Gallus gallus SAP domain-containing protein (ERI1)

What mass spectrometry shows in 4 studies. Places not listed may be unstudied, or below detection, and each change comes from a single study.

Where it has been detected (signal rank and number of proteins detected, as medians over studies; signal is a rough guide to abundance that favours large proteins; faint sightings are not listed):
• midbrain	#2100 of 5800 (1 study)
• DT40 cells	#2500 of 6100 (1 study)
• chondrogenic micromass culture	#2600 of 5900 (1 study)

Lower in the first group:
• chondrogenic micromass cultures from chicken embryonic limb bud chondroprogenitor cells; day 6 vs day 1 of chondrogenic culture: 1.5× (n=3)

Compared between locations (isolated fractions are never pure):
• Gallus gallus embryo cells; migrasomes (collagen) vs cell body: 1.4× lower (n=3)
• Gallus gallus embryo cells; migrasomes (trypsin) vs cell body: 1.4× lower (n=2)